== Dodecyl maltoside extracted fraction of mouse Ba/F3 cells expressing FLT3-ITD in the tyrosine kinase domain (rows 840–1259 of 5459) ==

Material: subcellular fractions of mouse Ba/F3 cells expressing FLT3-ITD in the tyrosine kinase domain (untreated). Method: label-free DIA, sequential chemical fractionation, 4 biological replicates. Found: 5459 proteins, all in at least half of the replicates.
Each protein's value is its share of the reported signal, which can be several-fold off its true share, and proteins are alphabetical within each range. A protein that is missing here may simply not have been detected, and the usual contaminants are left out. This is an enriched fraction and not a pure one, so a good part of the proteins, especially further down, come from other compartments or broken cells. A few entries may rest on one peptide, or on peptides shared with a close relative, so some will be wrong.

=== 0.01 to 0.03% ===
1190007I07Rik; Abcc4: annotated in: basolateral cell membrane and apical cell membrane; Abhd10: annotated in: mitochondrion; Acaa1a: annotated in: peroxisome; Acbd3: annotated in: Golgi and mitochondrion; Acot2: annotated in: mitochondrion; Acot9: annotated in: mitochondrion; Acsf3: annotated in: mitochondrion; Acsl1: annotated in: mitochondrion and peroxisome; Acsl3: annotated in: mitochondrion and peroxisome; Adam17: annotated in: cell membrane and secreted; Adck2: annotated in: mitochondrion and membrane; Afg3l1: annotated in: mitochondrion; Agpat1: annotated in: endoplasmic reticulum; Aldh3a2: annotated in: membrane and microsome membrane; Aldh6a1: annotated in: mitochondrion; Aldoa: annotated in: cytoplasm and myofibril; Alkbh7: annotated in: mitochondrion; Alox5ap: annotated in: nucleus and endoplasmic reticulum; Ankrd46: annotated in: membrane; Apool: annotated in: mitochondrion; Arcn1: annotated in: cytoplasm and Golgi; Arfrp1: annotated in: Golgi; Arhgdia: annotated in: cytoplasm.
Arl2: annotated in: mitochondrion and cytoplasm; Arsb: annotated in: lysosome and cell surface; Asah1: annotated in: lysosome and secreted; Atl2: annotated in: endoplasmic reticulum; Atp13a2: annotated in: lysosome and late endosome membrane; Atp1a3: annotated in: cell membrane; Atp2b1: annotated in: cell membrane and basolateral cell membrane; Atp5pd: annotated in: mitochondrion; Atp6v0a1: annotated in: cytoplasmic vesicle and clathrin-coated vesicle membrane; Atp6v0a2: annotated in: cell membrane and endosome membrane; Atp6v1g1: annotated in: apical cell membrane; Aurkaip1: annotated in: mitochondrion and nucleus; Bag2; Bax: annotated in: mitochondrion and cytoplasm; Bcap29: annotated in: endoplasmic reticulum; Bcs1l: annotated in: mitochondrion; Bet1: annotated in: endoplasmic reticulum and Golgi; Brwd1: annotated in: cytoplasm and nucleus; Cacybp: annotated in: nucleus and cytoplasm; Calu: annotated in: endoplasmic reticulum and Golgi; Capza1: annotated in: cytoplasm and cytoskeleton; Capzb: annotated in: cytoplasm and cytoskeleton; Cat: annotated in: peroxisome; Cbwd1.
Ccsmst1; Cct8: annotated in: cytoplasm and cytoskeleton; Celf2: annotated in: nucleus and cytoplasm; Cers6: annotated in: endoplasmic reticulum; Ces2g; Chp1: annotated in: nucleus and cytoplasm; Chst12: annotated in: Golgi; Cisd3: annotated in: mitochondrion; Clcc1: annotated in: endoplasmic reticulum; Clip2: annotated in: cytoplasm and cytoskeleton; Cmc2: annotated in: mitochondrion; Coasy: annotated in: cytoplasm and mitochondrion; Colgalt1: annotated in: endoplasmic reticulum; Copa: annotated in: cytoplasm and Golgi; Cope: annotated in: cytoplasm and Golgi; Copz1: annotated in: cytoplasm and Golgi; Coq3: annotated in: mitochondrion; Coq5: annotated in: mitochondrion; Coq6: annotated in: mitochondrion and Golgi; Coq7: annotated in: mitochondrion; Coq8b: annotated in: mitochondrion and cytoplasm; Cox14: annotated in: mitochondrion; Cox6a1: annotated in: mitochondrion; Cox7a2l.
Cox7b: annotated in: mitochondrion; Cr1l: annotated in: membrane; Csf2rb2: annotated in: membrane; Ctsa: annotated in: lysosome; Cuta; Cux1; Cycs: annotated in: mitochondrion; Ddrgk1: annotated in: endoplasmic reticulum; Ddx17: annotated in: nucleus and nucleolus; Ddx21: annotated in: nucleus and nucleolus; Derl2: annotated in: endoplasmic reticulum; Dhrs1: annotated in: endoplasmic reticulum; Dhrs7b: annotated in: endoplasmic reticulum; Diablo: annotated in: mitochondrion and cytoplasm; Dlg1: annotated in: cell membrane and basolateral cell membrane; Dnajb11: annotated in: endoplasmic reticulum; Dnajb12: annotated in: endoplasmic reticulum and nucleus; Dnajc11: annotated in: mitochondrion; Dnajc15: annotated in: mitochondrion; Dnajc3: annotated in: endoplasmic reticulum; Dut: annotated in: nucleus; Ebp: annotated in: endoplasmic reticulum and nucleus; Echs1: annotated in: mitochondrion; Ecsit: annotated in: cytoplasm and nucleus.
Eef1d: annotated in: nucleus; Eif4a1: annotated in: cytoplasm and perinuclear region; Eif6: annotated in: cytoplasm and nucleus; Elmsan1; Elovl5: annotated in: endoplasmic reticulum and cell projection; Emc3: annotated in: endoplasmic reticulum; Emc6: annotated in: endoplasmic reticulum; Emc7: annotated in: endoplasmic reticulum; Emc8: annotated in: endoplasmic reticulum; Epb41l2: annotated in: cytoplasm and cytoskeleton; Eral1: annotated in: mitochondrion; Erlec1: annotated in: endoplasmic reticulum; Erlin1: annotated in: endoplasmic reticulum; Erp29: annotated in: endoplasmic reticulum and melanosome; Ewsr1: annotated in: nucleus and cytoplasm; Faah: annotated in: endoplasmic reticulum and Golgi; Far1: annotated in: peroxisome; Fas: annotated in: cell membrane and membrane raft; Fastkd2: annotated in: mitochondrion; Fbll1: annotated in: nucleus and nucleolus; Fkbp1a: annotated in: cytoplasm and cytosol; Flt3: annotated in: membrane and endoplasmic reticulum; Fndc3a: annotated in: Golgi; Fubp1: annotated in: nucleus.
Fus: annotated in: nucleus; G6pc3: annotated in: endoplasmic reticulum; Gaa: annotated in: lysosome; Gcdh: annotated in: mitochondrion; Gde1: annotated in: cell membrane and cytoplasmic vesicle membrane; Gfer: annotated in: mitochondrion; Gfm2: annotated in: mitochondrion; Ggh: annotated in: secreted and extracellular space; Gk: annotated in: mitochondrion and nucleus; Glmp: annotated in: lysosome; Gm5483; Gng2: annotated in: cell membrane; Golph3: annotated in: Golgi and mitochondrion; Gosr2: annotated in: Golgi and endoplasmic reticulum; Gpi: annotated in: cytoplasm and secreted; Gpr107: annotated in: cell membrane and Golgi; Gpt2; Grhpr; Grsf1: annotated in: mitochondrion; Gsto1: annotated in: cytoplasm and cytosol; Gstz1: annotated in: cytoplasm; Gypc: annotated in: cell membrane; Hacd3: annotated in: endoplasmic reticulum; Hars2: annotated in: mitochondrion.
Hax1: annotated in: mitochondrion and endoplasmic reticulum; Hddc2; Hdlbp: annotated in: cytoplasm and nucleus; Hs2st1: annotated in: Golgi; Hsd17b4: annotated in: peroxisome; Hsd17b7: annotated in: endoplasmic reticulum; Hspa13: annotated in: microsome and endoplasmic reticulum; Idi1: annotated in: peroxisome; Igf1r: annotated in: cell membrane; Igfbp4: annotated in: secreted; Ilf2: annotated in: nucleus and nucleolus; Ilf3: annotated in: nucleus and nucleolus; Immp1l: annotated in: mitochondrion; Itga5: annotated in: cell membrane and cell junction; Itgal: annotated in: cell membrane; Itgb3: annotated in: cell membrane and cell projection; Itm2b: annotated in: Golgi and cell membrane; Itpr1: annotated in: endoplasmic reticulum and cytoplasmic vesicle; Itpr2: annotated in: endoplasmic reticulum and cytoplasmic vesicle; Jtb: annotated in: membrane and mitochondrion; Kdsr: annotated in: endoplasmic reticulum; Khdrbs1: annotated in: nucleus and cytoplasm; Khsrp: annotated in: nucleus and cytoplasm; Kpna2: annotated in: cytoplasm and nucleus.
Kpnb1: annotated in: cytoplasm and nucleus; L2hgdh: annotated in: mitochondrion; Lamtor2: annotated in: late endosome membrane and lysosome; Lars2: annotated in: mitochondrion; Lgals3bp: annotated in: secreted and extracellular space; Lin7c: annotated in: cell membrane and basolateral cell membrane; Lman2l: annotated in: endoplasmic reticulum and Golgi; Lmf1: annotated in: endoplasmic reticulum; Lmnb1: annotated in: nucleus; Lpcat4: annotated in: endoplasmic reticulum; Lsg1: annotated in: cytoplasm and endoplasmic reticulum; Lyar: annotated in: nucleus and nucleolus; Lyn: annotated in: cell membrane and nucleus; Lypla1: annotated in: cytoplasm and cell membrane; Maip1: annotated in: mitochondrion; Malsu1: annotated in: mitochondrion; Man1a2: annotated in: Golgi; Manf: annotated in: secreted and endoplasmic reticulum; Mapk15: annotated in: cytoplasm and cytoskeleton; Mar-05; Mavs: annotated in: mitochondrion and peroxisome; Mboat7: annotated in: endoplasmic reticulum; Mcat: annotated in: mitochondrion; Mcfd2: annotated in: endoplasmic reticulum and Golgi.
Mesd: annotated in: endoplasmic reticulum; Mettl7a1; Mff: annotated in: mitochondrion and peroxisome; Mfn1: annotated in: mitochondrion; Mgat2: annotated in: Golgi; Mia3: annotated in: endoplasmic reticulum; Micos10: annotated in: mitochondrion; Mipep: annotated in: mitochondrion; Mob4: annotated in: cytoplasm and perinuclear region; Mocs3: annotated in: cytoplasm and cytosol; Mpc1: annotated in: mitochondrion; Mpp1: annotated in: cell membrane and cell projection; Mpp6; Mrpl10: annotated in: mitochondrion; Mrpl27: annotated in: mitochondrion; Mrpl3: annotated in: mitochondrion; Mrpl42: annotated in: mitochondrion; Mrpl44: annotated in: mitochondrion; Mrpl54: annotated in: mitochondrion; Mrps12: annotated in: mitochondrion; Mrps24: annotated in: mitochondrion; Mrps36; Mtco1: annotated in: mitochondrion; Mthfd2: annotated in: mitochondrion.
Mtnd3; Mto1: annotated in: mitochondrion; Mtpap: annotated in: cytoplasm and mitochondrion; Mtx2: annotated in: mitochondrion; Myh9: annotated in: cytoplasm and cytoskeleton; Myo1b; Naca; Napsa: annotated in: secreted; Naxd: annotated in: mitochondrion; Nceh1: annotated in: cell membrane and microsome; Ndufa11: annotated in: mitochondrion; Ndufa9: annotated in: mitochondrion; Ndufaf1: annotated in: mitochondrion; Ndufaf3: annotated in: nucleus and mitochondrion; Ndufaf7: annotated in: mitochondrion; Ndufb1: annotated in: mitochondrion; Ndufb3: annotated in: mitochondrion; Ndufb9: annotated in: mitochondrion; Ndufs5: annotated in: mitochondrion; Nipsnap2: annotated in: mitochondrion and cytoplasm; Nipsnap3b: annotated in: cytoplasm and cytosol; Nit2: annotated in: cytoplasm; Nln: annotated in: mitochondrion and cytoplasm; Noa1: annotated in: mitochondrion.
Npc2: annotated in: secreted and endoplasmic reticulum; Npepps: annotated in: cytoplasm and cytosol; Npm3: annotated in: nucleus and nucleolus; Nubpl: annotated in: mitochondrion; Nudt8: annotated in: mitochondrion; Opa1: annotated in: mitochondrion; Pabpc1: annotated in: cytoplasm and stress granule; Pabpc4; Pam16: annotated in: mitochondrion; Parl: annotated in: mitochondrion and nucleus; Pcbd2; Pde12: annotated in: mitochondrion; Pde3b: annotated in: membrane; Pdpr: annotated in: mitochondrion; Pdzd8: annotated in: endoplasmic reticulum; Pebp1: annotated in: cytoplasm; Pigt: annotated in: endoplasmic reticulum; Plbd2: annotated in: lysosome; Plpbp; Podxl: annotated in: apical cell membrane and cell projection; Ppp2r1a: annotated in: cytoplasm and nucleus; Prdx1: annotated in: cytoplasm; Prdx6: annotated in: cytoplasm and lysosome; Ptges2: annotated in: Golgi and nucleus.
Ptges3: annotated in: cytoplasm; Ptpre: annotated in: cell membrane and cytoplasm; Pttg1ip: annotated in: cell membrane and cytoplasm; Qrsl1: annotated in: mitochondrion; Rab24: annotated in: cytoplasm and cytosol; Rab31: annotated in: early endosome and Golgi; Rab3d: annotated in: cell membrane; Rab4a: annotated in: membrane and cytoplasm; Rab8a: annotated in: cell membrane and Golgi; Rabac1: annotated in: cell membrane and cytoplasm; Rabl3; Rac2: annotated in: cytoplasm and membrane; Ralb: annotated in: cell membrane and midbody; Rangap1: annotated in: cytoplasm and nucleus; Rap2b: annotated in: recycling endosome membrane; Rap2c: annotated in: cytoplasm and recycling endosome membrane; Rbm14: annotated in: nucleus and nucleolus; Rcc2: annotated in: nucleus and nucleolus; Reep6: annotated in: endoplasmic reticulum and cytoplasmic vesicle; Rmdn3: annotated in: mitochondrion and cytoplasm; Rnf130: annotated in: membrane and cytoplasm; Rpl37a: annotated in: cytoplasm; Rps29: annotated in: cytoplasm and cytosol; Sarnp: annotated in: nucleus.
Scamp4: annotated in: membrane; Scarb1: annotated in: cell membrane and membrane; Sccpdh; Scfd2; Sco1: annotated in: mitochondrion; Sdf4: annotated in: Golgi; Sdhaf2: annotated in: mitochondrion; Sdr39u1; Selenot: annotated in: endoplasmic reticulum; Sf3b1: annotated in: nucleus; Sf3b3: annotated in: nucleus; Sfpq: annotated in: nucleus and cytoplasm; Sgpl1: annotated in: endoplasmic reticulum; Skp1; Slc25a22: annotated in: mitochondrion; Slc35a1: annotated in: Golgi; Slc39a7: annotated in: endoplasmic reticulum and Golgi; Slc9a3r1; Slirp: annotated in: mitochondrion and nucleus; Slmap: annotated in: cell membrane and sarcolemma; Smim20: annotated in: mitochondrion and secreted; Snrnp70: annotated in: nucleus and nucleoplasm; Snrpe: annotated in: cytoplasm and cytosol; Snrpg: annotated in: cytoplasm and cytosol.
Snx3: annotated in: early endosome and cytoplasmic vesicle; Spryd4; Sptlc2: annotated in: endoplasmic reticulum; Srpra: annotated in: endoplasmic reticulum; Srsf9: annotated in: nucleus; St3gal2: annotated in: Golgi and secreted; St3gal4: annotated in: Golgi; Stat1: annotated in: cytoplasm and nucleus; Stip1: annotated in: cytoplasm and nucleus; Strn: annotated in: cytoplasm and membrane; Stx4: annotated in: cell membrane and cell projection; Sub1: annotated in: nucleus; Supv3l1: annotated in: nucleus and mitochondrion; Surf1: annotated in: mitochondrion; Sypl1: annotated in: cytoplasmic vesicle membrane and melanosome; Syvn1: annotated in: endoplasmic reticulum; Taf3: annotated in: nucleus; Tars2: annotated in: mitochondrion; Tbl2; Tcirg1; Tfam: annotated in: mitochondrion and nucleus; Tfb1m: annotated in: mitochondrion; Timm10: annotated in: mitochondrion; Timm21: annotated in: mitochondrion.
Timm29: annotated in: mitochondrion; Timmdc1: annotated in: mitochondrion; Tln1: annotated in: cell projection and ruffle membrane; Tmem123: annotated in: membrane; Tmem126a: annotated in: mitochondrion; Tmem168: annotated in: nucleus; Tmem256: annotated in: membrane; Tmem30a: annotated in: membrane and cell membrane; Tmf1: annotated in: cytoplasm and nucleus; Tor1aip2; Trabd; Trmt10c: annotated in: mitochondrion; Trmt112: annotated in: nucleus and nucleoplasm; Trpv2: annotated in: cell membrane and cytoplasm; Tstd3; Ttn: annotated in: cytoplasm and nucleus; Txndc12: annotated in: endoplasmic reticulum; Txndc15: annotated in: cell projection and cilium membrane; Txndc5: annotated in: endoplasmic reticulum; Txnip: annotated in: cytoplasm; U2af2: annotated in: nucleus; Ube2g2: annotated in: endoplasmic reticulum and lipid droplet; Ubqln1: annotated in: nucleus and cytoplasm; Ufd1: annotated in: nucleus and cytoplasm.
Ufl1: annotated in: endoplasmic reticulum and cytoplasm; Ufm1: annotated in: nucleus and cytoplasm; Uggt1: annotated in: endoplasmic reticulum; Uqcc2: annotated in: mitochondrion; Uso1: annotated in: cytoplasm and cytosol; Vamp3: annotated in: early endosome membrane and recycling endosome membrane; Vamp7: annotated in: cytoplasmic vesicle and secretory vesicle membrane; Vars2: annotated in: mitochondrion; Vim: annotated in: cytoplasm and cytoskeleton; Vti1a: annotated in: Golgi; Vti1b: annotated in: early endosome membrane and late endosome membrane; Vwa8: annotated in: mitochondrion; Wdr64; Wdr70; Xpnpep1: annotated in: cytoplasm and cytosol; Yars2: annotated in: mitochondrion; Ybx3: annotated in: cytoplasm and nucleus; Yif1b: annotated in: endoplasmic reticulum and Golgi; Ywhah: annotated in: cytoplasm; Zdhhc6: annotated in: endoplasmic reticulum.

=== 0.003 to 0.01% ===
Akr7a2 (Aflatoxin B1 aldehyde reductase member 2): annotated in: mitochondrion and Golgi; Arhgdib (Rho GDP-dissociation inhibitor 2): annotated in: cytoplasm and cytosol; Atp2c1 (Calcium-transporting ATPase type 2C member 1): annotated in: Golgi; Cant1 (Soluble calcium-activated nucleotidase 1): annotated in: endoplasmic reticulum and Golgi; Cdkal1 (Threonylcarbamoyladenosine tRNA methylthiotransferase): annotated in: endoplasmic reticulum; Clec2d (C-type lectin domain family 2 member D): annotated in: cell membrane; Cnbp (CCHC-type zinc finger nucleic acid binding protein): annotated in: nucleus and cytoplasm; Ctsd (Cathepsin D): annotated in: lysosome and melanosome; Dhrs4 (Dehydrogenase/reductase SDR family member 4): annotated in: peroxisome; Golga2 (Golgin subfamily A member 2): annotated in: Golgi and endoplasmic reticulum; H2-K1.
H2afy; Itgb7 (Integrin beta-7): annotated in: cell membrane; Ktn1 (Kinectin): annotated in: endoplasmic reticulum; Larp1 (La-related protein 1): annotated in: cytoplasm and cytoplasmic granule; Mcm2 (DNA replication licensing factor MCM2): annotated in: nucleus and chromosome; Micu2 (Calcium uptake protein 2, mitochondrial): annotated in: mitochondrion; Mrps11 (Small ribosomal subunit protein uS11m): annotated in: mitochondrion; Mtfr1l (Mitochondrial fission regulator 1-like): annotated in: mitochondrion; Nbas; Ndufaf4 (NADH dehydrogenase [ubiquinone] 1 alpha subcomplex assembly factor 4): annotated in: mitochondrion and membrane; Pabpn1 (Polyadenylate-binding protein 2): annotated in: cytoplasm and nucleus.
Pi4k2a (Phosphatidylinositol 4-kinase type 2-alpha): annotated in: Golgi and membrane raft; Prdx4 (Peroxiredoxin-4): annotated in: cytoplasm and endoplasmic reticulum; Ptpmt1 (Phosphatidylglycerophosphatase and protein-tyrosine phosphatase 1): annotated in: mitochondrion; Rab38 (Ras-related protein Rab-38): annotated in: cell membrane and cytoplasmic vesicle; Ran (GTP-binding nuclear protein Ran): annotated in: nucleus and cytoplasm; Rcn1 (Reticulocalbin-1): annotated in: endoplasmic reticulum; Rnf185 (E3 ubiquitin-protein ligase RNF185): annotated in: mitochondrion and endoplasmic reticulum; Rsl1d1 (Ribosomal L1 domain-containing protein 1): annotated in: nucleus and nucleolus; Scamp2 (Secretory carrier-associated membrane protein 2): annotated in: Golgi and recycling endosome membrane; Sec11c (Signal peptidase complex catalytic subunit SEC11C): annotated in: endoplasmic reticulum; Slc25a46 (Mitochondrial outer membrane protein SLC25A46): annotated in: mitochondrion.
Slc30a9 (Proton-coupled zinc antiporter SLC30A9, mitochondrial): annotated in: mitochondrion and nucleus; Stmn1 (Stathmin): annotated in: cytoplasm and cytoskeleton; Stx8 (Syntaxin-8): annotated in: membrane; Sugt1 (Protein SGT1 homolog): annotated in: cytoplasm and nucleus; Tha1; Tomm5 (Mitochondrial import receptor subunit TOM5 homolog): annotated in: mitochondrion; Zdhhc13 (Palmitoyltransferase ZDHHC13): annotated in: Golgi and cytoplasmic vesicle membrane.